== EIF4H Eukaryotic translation initiation factor 4H in Felis catus [M3X0P5] ==

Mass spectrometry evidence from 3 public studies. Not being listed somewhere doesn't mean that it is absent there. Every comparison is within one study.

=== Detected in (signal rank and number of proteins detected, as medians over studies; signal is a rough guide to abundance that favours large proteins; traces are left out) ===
- skeletal muscle	rank 740 of 2100 (1 study)
- connective tissue	rank 760 of 1800 (1 study)
- oocytes	rank 1200 of 3200 (1 study)
- renal cortex	rank 1700 of 2600 (1 study)